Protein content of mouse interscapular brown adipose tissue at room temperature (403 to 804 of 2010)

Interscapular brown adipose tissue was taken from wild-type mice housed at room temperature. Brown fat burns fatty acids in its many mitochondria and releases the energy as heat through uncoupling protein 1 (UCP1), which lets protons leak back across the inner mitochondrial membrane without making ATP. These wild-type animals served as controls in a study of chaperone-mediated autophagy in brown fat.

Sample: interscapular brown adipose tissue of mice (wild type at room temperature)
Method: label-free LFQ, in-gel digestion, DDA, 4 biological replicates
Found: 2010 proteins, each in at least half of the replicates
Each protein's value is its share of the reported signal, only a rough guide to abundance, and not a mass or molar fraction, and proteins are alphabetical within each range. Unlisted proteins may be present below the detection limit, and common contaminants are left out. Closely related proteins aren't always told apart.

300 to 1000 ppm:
Acetyl-CoA carboxylase 1 (Acaca); Cytoplasmic aconitate hydratase (Aco1); Alpha-actinin-4 (Actn4); 1-acyl-sn-glycerol-3-phosphate acyltransferase beta (Agpat2); Aldose reductase-related protein 2 (Akr1b8); Apolipoprotein A-IV (Apoa4); Carbonyl reductase [NADPH] 1 (Cbr1); Hexokinase-2 (Hk2); Heterogeneous nuclear ribonucleoprotein K (Hnrnpk); Heat shock protein HSP 90-alpha (Hsp90aa1); Monoglyceride lipase (Mgll); Large ribosomal subunit protein uL13m (Mrpl13); Moesin (Msn); Serine/threonine-protein phosphatase 2A 65 kDa regulatory subunit A alpha isoform (Ppp2r1a); Small ribosomal subunit protein eS25 (Rps25); Solute carrier family 25 member 35 (Slc25a35).

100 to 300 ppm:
Mitochondrial potassium channel ATP-binding subunit (Abcb8); 1-acylglycerol-3-phosphate O-acyltransferase ABHD5 (Abhd5); 3-ketoacyl-CoA thiolase A, peroxisomal (Acaa1a); Acyl-coenzyme A thioesterase 9, mitochondrial (Acot9/Acot10); Peroxisomal acyl-coenzyme A oxidase 1 (Acox1); Low molecular weight phosphotyrosine protein phosphatase (Acp1); Medium-chain acyl-CoA ligase ACSF2, mitochondrial (Acsf2); Malonate--CoA ligase ACSF3, mitochondrial (Acsf3); Acyl-coenzyme A synthetase ACSM3, mitochondrial (Acsm3); Acetyl-coenzyme A synthetase, cytoplasmic (Acss2); Acyl-CoA synthetase short-chain family member 3, mitochondrial (Acss3); Actin, alpha cardiac muscle 1 (Actc1).
Alpha-centractin (Actr1a); Actin-related protein 3 (Actr3); Acylphosphatase-2 (Acyp2); Adenylosuccinate lyase (Adsl); Adenylosuccinate synthetase isozyme 1 (Adss1); Mitochondrial inner membrane m-AAA protease component AFG3L2 (Afg3l2); 1-acyl-sn-glycerol-3-phosphate acyltransferase gamma (Agpat3); Adenosylhomocysteinase (Ahcy); S-adenosylhomocysteine hydrolase-like protein 1 (Ahcyl1); Ferroptosis suppressor protein 1 (Aifm2); Aflatoxin B1 aldehyde reductase member 2 (Akr7a2); Delta-aminolevulinic acid dehydratase (Alad).
Cytosolic 10-formyltetrahydrofolate dehydrogenase (Aldh1l1); Succinate-semialdehyde dehydrogenase, mitochondrial (Aldh5a1); Acidic leucine-rich nuclear phosphoprotein 32 family member A (Anp32a); Annexin A1 (Anxa1); Annexin A4 (Anxa4); AP-1 complex subunit beta-1 (Ap1b1); Apolipoprotein E (Apoe); ADP-ribosylation factor 1 (Arf1/Arf3/Arf2); ADP-ribosylation factor 4 (Arf4); ADP-ribosylation factor 5 (Arf5); Actin-related protein 2/3 complex subunit 4 (Arpc4); Asporin (Aspn).
ATPase family AAA domain-containing protein 3A (Atad3a); Copper transport protein ATOX1 (Atox1); Sodium/potassium-transporting ATPase subunit alpha-2 (Atp1a2); Sodium/potassium-transporting ATPase subunit beta-3 (Atp1b3); Sarcoplasmic/endoplasmic reticulum calcium ATPase 2 (Atp2a2); ATP synthase F(0) complex subunit g, mitochondrial (Atp5mg); ATP synthase peripheral stalk subunit d, mitochondrial (Atp5pd); V-type proton ATPase catalytic subunit A (Atp6v1a); V-type proton ATPase subunit B, brain isoform (Atp6v1b2); ATP synthase mitochondrial F1 complex assembly factor 2 (Atpaf2); Bcl-2-like protein 13 (Bcl2l13); Biliverdin reductase A (Blvra).
Bisphosphoglycerate mutase (Bpgm); Serine hydrolase BPHL (Bphl); 3'(2'),5'-bisphosphate nucleotidase 1 (Bpnt1); Complement component 1 Q subcomponent-binding protein, mitochondrial (C1qbp); Complement C3 (C3); Carbonic anhydrase 1 (Ca1); Carbonic anhydrase 4 (Ca4); Calnexin (Canx); Adenylyl cyclase-associated protein 1 (Cap1); F-actin-capping protein subunit alpha-2 (Capza2); F-actin-capping protein subunit beta (Capzb); T-complex protein 1 subunit beta (Cct2).
T-complex protein 1 subunit gamma (Cct3); T-complex protein 1 subunit delta (Cct4); T-complex protein 1 subunit epsilon (Cct5); T-complex protein 1 subunit zeta (Cct6a); T-complex protein 1 subunit eta (Cct7); T-complex protein 1 subunit theta (Cct8); Cell division control protein 42 homolog (Cdc42); Cadherin-13 (Cdh13); Centromere protein V (Cenpv); Carboxylesterase 1F (Ces1f); Cofilin-2 (Cfl2); Coiled-coil-helix-coiled-coil-helix domain-containing protein 2 (Chchd2).
MICOS complex subunit Mic25 (Chchd6); Choline dehydrogenase, mitochondrial (Chdh); Creatine kinase B-type (Ckb); Creatine kinase S-type, mitochondrial (Ckmt2); Chloride intracellular channel protein 4 (Clic4); ATP-dependent Clp protease proteolytic subunit, mitochondrial (Clpp); Clathrin heavy chain 1 (Cltc); UMP-CMP kinase (Cmpk1); Cytosolic non-specific dipeptidase (Cndp2); Bifunctional coenzyme A synthase (Coasy); Collagen alpha-1(VI) chain (Col6a1); Collagen alpha-2(VI) chain (Col6a2).
2-methoxy-6-polyprenyl-1,4-benzoquinol methylase, mitochondrial (Coq5); Ubiquinone biosynthesis monooxygenase COQ6, mitochondrial (Coq6); NADPH-dependent 3-demethoxyubiquinone 3-hydroxylase, mitochondrial (Coq7); Cysteine-rich protein 2 (Crip2); Alpha-crystallin B chain (Cryab); Quinone oxidoreductase (Cryz); Quinone oxidoreductase-like protein 2 (Cryzl2); Cysteine sulfinic acid decarboxylase (Csad); Cysteine and glycine-rich protein 1 (Csrp1); Cystatin-B (Cstb); Cytochrome b5 type B (Cyb5b); NADH-cytochrome b5 reductase 3 (Cyb5r3).
Aspartate--tRNA ligase, cytoplasmic (Dars1); DNA damage-binding protein 1 (Ddb1); Dolichyl-diphosphooligosaccharide--protein glycosyltransferase 48 kDa subunit (Ddost); Spliceosome RNA helicase Ddx39b (Ddx39b); Probable ATP-dependent RNA helicase DDX5 (Ddx5); Dihydroorotate dehydrogenase (quinone), mitochondrial (Dhodh); Dehydrogenase/reductase SDR family member 7B (Dhrs7b); DnaJ homolog subfamily A member 3, mitochondrial (Dnaja3); Dynamin-1-like protein (Dnm1l); Dihydropyrimidinase-related protein 2 (Dpysl2); Destrin (Dstn); Enoyl-CoA hydratase domain-containing protein 3, mitochondrial (Echdc3).
Elongation factor 1-beta (Eef1b); Elongation factor 1-gamma (Eef1g); EH domain-containing protein 1 (Ehd1); Eukaryotic translation initiation factor 2 subunit 1 (Eif2s1); Eukaryotic initiation factor 4A-II (Eif4a2); Eukaryotic translation initiation factor 5A-1 (Eif5a); Electron transfer flavoprotein regulatory factor 1 (Etfrf1); Fumarylacetoacetase (Fah); Oxaloacetate tautomerase FAHD1, mitochondrial (Fahd1); Protein FAM162A (Fam162a); Phenylalanine--tRNA ligase, mitochondrial (Fars2); Fibrinogen beta chain (Fgb).
Fibrinogen gamma chain (Fgg); Four and a half LIM domains protein 1 (Fhl1); Mitochondrial fission 1 protein (Fis1); Peptidyl-prolyl cis-trans isomerase FKBP2 (Fkbp2); Glucose-6-phosphate 1-dehydrogenase X (G6pdx); Galactose mutarotase (Galm); Neutral alpha-glucosidase AB (Ganab); Glutaryl-CoA dehydrogenase, mitochondrial (Gcdh); Glycine cleavage system H protein, mitochondrial (Gcsh); Guanine deaminase (Gda); Rab GDP dissociation inhibitor alpha (Gdi1); Elongation factor G, mitochondrial (Gfm1).
Lactoylglutathione lyase (Glo1); Glyoxalase domain-containing protein 4 (Glod4); Glutaredoxin-related protein 5, mitochondrial (Glrx5); GMP reductase 1 (Gmpr); Guanine nucleotide-binding protein G(s) subunit alpha isoforms short (Gnas); Guanine nucleotide-binding protein G(I)/G(S)/G(T) subunit beta-1 (Gnb1); Aspartate aminotransferase, cytoplasmic (Got1); Alanine aminotransferase 1 (Gpt); Glutathione peroxidase 1 (Gpx1); Gelsolin (Gsn); Glutathione S-transferase A4 (Gsta4); Glutathione S-transferase Mu 2 (Gstm2).
Glycogenin-1 (Gyg1); Glycogen [starch] synthase, muscle (Gys1); Histone H1.5 (H1-5); H-2 class I histocompatibility antigen, D-B alpha chain (H2-D1); GDH/6PGL endoplasmic bifunctional protein (H6pd); HIG1 domain family member 1A, mitochondrial (Higd1a); Adenosine 5'-monophosphoramidase HINT1 (Hint1); High mobility group protein B1 (Hmgb1); Hydroxymethylglutaryl-CoA lyase, mitochondrial (Hmgcl); Heterogeneous nuclear ribonucleoprotein A3 (Hnrnpa3); Heterogeneous nuclear ribonucleoprotein A/B (Hnrnpab); Heterogeneous nuclear ribonucleoprotein D0 (Hnrnpd).
Heterogeneous nuclear ribonucleoprotein F (Hnrnpf); Heterogeneous nuclear ribonucleoprotein H (Hnrnph1); Heterogeneous nuclear ribonucleoprotein U (Hnrnpu); 11-beta-hydroxysteroid dehydrogenase 1 (Hsd11b1); Very-long-chain 3-oxoacyl-CoA reductase (Hsd17b12); Peroxisomal multifunctional enzyme type 2 (Hsd17b4); Heat shock 70 kDa protein 4 (Hspa4); Heat shock protein beta-1 (Hspb1); Serine protease HTRA2, mitochondrial (Htra2); Hypoxia up-regulated protein 1 (Hyou1); Isoamyl acetate-hydrolyzing esterase 1 homolog (Iah1); Isoleucine--tRNA ligase, mitochondrial (Iars2).
Insulin-degrading enzyme (Ide); Ig gamma-1 chain C region secreted form (Ighg1); Immunoglobulin heavy constant gamma 2B (Ighg2b); Immunoglobulin heavy constant mu (Ighm); Inositol monophosphatase 1 (Impa1); Isochorismatase domain-containing protein 1 (Isoc1); Integrin beta-1 (Itgb1); Importin subunit alpha-4 (Kpna3); Kynurenine--oxoglutarate transaminase 3 (Kyat3); Lysosome-associated membrane glycoprotein 1 (Lamp1); Cytosol aminopeptidase (Lap3); Prelamin-A/C (Lmna).
Leucine-rich PPR motif-containing protein, mitochondrial (Lrpprc); Leucine-rich repeat-containing protein 59 (Lrrc59); Lymphocyte antigen 6C1 (Ly6c1/Ly6c2); NADP-dependent malic enzyme, mitochondrial (Me3); LRP chaperone MESD (Mesd); MICOS complex subunit MIC13 (Micos13); Macrophage migration inhibitory factor (Mif); Malectin (Mlec); Malonyl-CoA decarboxylase, mitochondrial (Mlycd); Large ribosomal subunit protein bL12m (Mrpl12); Large ribosomal subunit protein bL28m (Mrpl28); Mitochondrial peptide methionine sulfoxide reductase (Msra).
NADH-ubiquinone oxidoreductase chain 2 (mt-Nd2); Mitochondrial amidoxime reducing component 2 (Mtarc2); NADH-ubiquinone oxidoreductase chain 4 (Mtnd4); Metaxin-1 (Mtx1); Myeloid-associated differentiation marker (Myadm); Myosin-binding protein C, fast-type (Mybpc2); Myosin-4 (Myh4); Myosin-7 (Myh7/Myh6); Myosin regulatory light chain 2, ventricular/cardiac muscle isoform (Myl2); Myosin light polypeptide 6 (Myl6); Unconventional myosin-Ic (Myo1c); Myomesin-1 (Myom1).
Nucleosome assembly protein 1-like 4 (Nap1l4); ATP-dependent (S)-NAD(P)H-hydrate dehydratase (Naxd); Nucleolin (Ncl); Protein NDRG2 (Ndrg2); NADH dehydrogenase [ubiquinone] 1 alpha subcomplex subunit 3 (Ndufa3); NADH dehydrogenase [ubiquinone] 1 alpha subcomplex subunit 7 (Ndufa7); NADH dehydrogenase [ubiquinone] 1 beta subcomplex subunit 2, mitochondrial (Ndufb2); NADH dehydrogenase [ubiquinone] iron-sulfur protein 6, mitochondrial (Ndufs6); Nidogen-1 (Nid1); Protein NipSnap homolog 2 (Nipsnap2); NPC intracellular cholesterol transporter 2 (Npc2); Ornithine aminotransferase, mitochondrial (Oat).
Dynamin-like GTPase OPA1, mitochondrial (Opa1); 5-oxoprolinase (Oplah); 3-oxoacyl-[acyl-carrier-protein] synthase, mitochondrial (Oxsm); Proliferation-associated protein 2G4 (Pa2g4); Polyadenylate-binding protein 1 (Pabpc1); Alpha-parvin (Parva); Poly(rC)-binding protein 1 (Pcbp1); Poly(rC)-binding protein 2 (Pcbp2); Prenylcysteine oxidase 1 (Pcyox1); Protein disulfide-isomerase A4 (Pdia4); Protein disulfide-isomerase A6 (Pdia6); [Pyruvate dehydrogenase (acetyl-transferring)] kinase isozyme 2, mitochondrial (Pdk2).
[Pyruvate dehydrogenase (acetyl-transferring)] kinase isozyme 4, mitochondrial (Pdk4); Pyridoxal kinase (Pdxk); ATP-dependent 6-phosphofructokinase, platelet type (Pfkp); Glycerol-3-phosphate phosphatase (Pgp); D-3-phosphoglycerate dehydrogenase (Phgdh); Plasminogen (Plg); Perilipin-3 (Plin3); Perilipin-4 (Plin4); Phosphomannomutase 2 (Pmm2); Patatin-like phospholipase domain-containing protein 2 (Pnpla2); Serum paraoxonase/lactonase 3 (Pon3); NADPH--cytochrome P450 reductase (Por).
Periostin (Postn); Inorganic pyrophosphatase 2, mitochondrial (Ppa2); Peptidyl-prolyl cis-trans isomerase B (Ppib); Serine/threonine-protein phosphatase PP1-beta catalytic subunit (Ppp1cb); Serine/threonine-protein phosphatase 2A catalytic subunit alpha isoform (Ppp2ca/Ppp2cb); Prolargin (Prelp); Glucosidase 2 subunit beta (Prkcsh); Prosaposin (Psap); Proteasome subunit alpha type-1 (Psma1); Proteasome subunit alpha type-3 (Psma3); Proteasome subunit alpha type-6 (Psma6); Proteasome subunit alpha type-7 (Psma7).
Proteasome subunit beta type-1 (Psmb1); Proteasome subunit beta type-3 (Psmb3); Proteasome subunit beta type-5 (Psmb5); Proteasome subunit beta type-6 (Psmb6); Proteasome activator complex subunit 1 (Psme1); Proteasome activator complex subunit 2 (Psme2); Prostaglandin E synthase 2 (Ptges2); Prostaglandin E synthase 3 (Ptges3); Prostaglandin reductase 2 (Ptgr2); Peptidyl-tRNA hydrolase 2, mitochondrial (Ptrh2); Transcriptional activator protein Pur-alpha (Pura); Glycogen phosphorylase, brain form (Pygb).
Dihydropteridine reductase (Qdpr); Ras-related protein Rab-11B (Rab11b/Rab11a); Ras-related protein Rab-14 (Rab14); Ras-related protein Rab-18 (Rab18); Ras-related protein Rab-1A (Rab1a); Ras-related protein Rab-1B (Rab1b); Ras-related protein Rab-2A (Rab2a); Ras-related protein Rab-5C (Rab5c); Ras-related protein Rab-7a (Rab7a); Small ribosomal subunit protein RACK1 (Rack1); GTP-binding nuclear protein Ran (Ran/Rasl2-9); Ras-related protein Rap-1A (Rap1a).
Receptor expression-enhancing protein 5 (Reep5); Transforming protein RhoA (Rhoa); Regulator of microtubule dynamics protein 3 (Rmdn3); Large ribosomal subunit protein uL1 (Rpl10a); Large ribosomal subunit protein uL11 (Rpl12); Large ribosomal subunit protein eL13 (Rpl13); Large ribosomal subunit protein eL14 (Rpl14); Large ribosomal subunit protein eL18 (Rpl18); Large ribosomal subunit protein eL20 (Rpl18a); Large ribosomal subunit protein uL14 (Rpl23); Large ribosomal subunit protein uL23 (Rpl23a); Large ribosomal subunit protein eL27 (Rpl27).
Large ribosomal subunit protein uL15 (Rpl27a); Large ribosomal subunit protein uL3 (Rpl3); Large ribosomal subunit protein eL30 (Rpl30); Large ribosomal subunit protein eL31 (Rpl31); Large ribosomal subunit protein uL18 (Rpl5); Large ribosomal subunit protein eL6 (Rpl6); Large ribosomal subunit protein eL8 (Rpl7a); Large ribosomal subunit protein uL10 (Rplp0); Large ribosomal subunit protein P2 (Rplp2); Dolichyl-diphosphooligosaccharide--protein glycosyltransferase subunit 1 (Rpn1); Dolichyl-diphosphooligosaccharide--protein glycosyltransferase subunit 2 (Rpn2); Small ribosomal subunit protein eS10 (Rps10).
Small ribosomal subunit protein uS17 (Rps11); Small ribosomal subunit protein eS12 (Rps12); Small ribosomal subunit protein uS15 (Rps13); Small ribosomal subunit protein uS11 (Rps14); Small ribosomal subunit protein uS8 (Rps15a); Small ribosomal subunit protein uS9 (Rps16); Small ribosomal subunit protein uS13 (Rps18); Small ribosomal subunit protein eS19 (Rps19); Small ribosomal subunit protein uS5 (Rps2); Small ribosomal subunit protein eS26 (Rps26); Small ribosomal subunit protein eS27-like (Rps27l/Rps27); Small ribosomal subunit protein eS1 (Rps3a).
Small ribosomal subunit protein eS4 (Rps4x); Small ribosomal subunit protein eS7 (Rps7); Small ribosomal subunit protein eS8 (Rps8); Small ribosomal subunit protein uS4 (Rps9); Ras-related protein R-Ras2 (Rras2); Ras suppressor protein 1 (Rsu1); Reticulon-4 (Rtn4); Protein S100-A1 (S100a1); Protein S100-A10 (S100a10); Protein S100-A13 (S100a13); Phosphatidylinositol-3-phosphatase SAC1 (Sacm1l); Small COPII coat GTPase SAR1B (Sar1b).
Sterol carrier protein 2 (Scp2); Epimerase family protein SDR39U1 (Sdr39u1); Septin-7 (Septin7); Antithrombin-III (Serpinc1); Sideroflexin-3 (Sfxn3); Sickle tail protein (Skt); Mitochondrial thiamine pyrophosphate carrier (Slc25a19); Mitochondrial glutamate carrier 1 (Slc25a22); Mitochondrial coenzyme A transporter SLC25A42 (Slc25a42); Mitochondrial nicotinamide adenine dinucleotide transporter SLC25A51 (Slc25a51); Band 3 anion transport protein (Slc4a1); Small nuclear ribonucleoprotein Sm D3 (Snrpd3).
Sorting nexin-1 (Snx1); Sepiapterin reductase (Spr); Spectrin alpha chain, non-erythrocytic 1 (Sptan1); Spectrin beta chain, non-erythrocytic 1 (Sptbn1); Sarcalumenin (Srl); Hsc70-interacting protein (St13); Metalloreductase STEAP4 (Steap4); Stress-induced-phosphoprotein 1 (Stip1); Syntaxin-12 (Stx12); Sulfite oxidase, mitochondrial (Suox); Heterogeneous nuclear ribonucleoprotein Q (Syncrip); Synaptophysin-like protein 1 (Sypl1).
Transgelin (Tagln); Transducin beta-like protein 2 (Tbl2); T-complex protein 1 subunit alpha (Tcp1); Very-long-chain enoyl-CoA reductase (Tecr); Transcription factor A, mitochondrial (Tfam); Mitochondrial import inner membrane translocase subunit Tim13 (Timm13); Mitochondrial import inner membrane translocase subunit TIM50 (Timm50); Talin-1 (Tln1); Transmembrane 9 superfamily member 4 (Tm9sf4); Transmembrane emp24 domain-containing protein 10 (Tmed10); Transmembrane emp24 domain-containing protein 9 (Tmed9); Transmembrane protein 143 (Tmem143).
Troponin C, skeletal muscle (Tnnc2); Mitochondrial import receptor subunit TOM20 homolog (Tomm20); Mitochondrial import receptor subunit TOM22 homolog (Tomm22); Mitochondrial import receptor subunit TOM40 homolog (Tomm40); Mitochondrial import receptor subunit TOM70 (Tomm70); Tropomyosin alpha-3 chain (Tpm3); Translationally-controlled tumor protein (Tpt1); Translocator protein (Tspo); Thiosulfate sulfurtransferase (Tst); Tetratricopeptide repeat protein 38 (Ttc38); Tubulin alpha-1A chain (Tuba1a); Tubulin alpha-4A chain (Tuba4a).
Thioredoxin reductase 2, mitochondrial (Txnrd2); Ubiquitin-like modifier-activating enzyme 1 (Uba1); Ubiquitin-conjugating enzyme E2 D2 (Ube2d2/Ube2d3); Ubiquitin-conjugating enzyme E2 N (Ube2n); Ubiquitin-conjugating enzyme E2 variant 1 (Ube2v1/Ube2v2); Putative mitochondrial transporter UCP3 (Ucp3); UTP--glucose-1-phosphate uridylyltransferase (Ugp2); Ubiquitin carboxyl-terminal hydrolase 5 (Usp5); Vesicle-associated membrane protein 3 (Vamp3); Vesicle-associated membrane protein-associated protein B (Vapb); Vacuolar protein sorting-associated protein 29 (Vps29); Vacuolar protein sorting-associated protein 35 (Vps35).
von Willebrand factor A domain-containing protein 8 (Vwa8); WD repeat-containing protein 1 (Wdr1).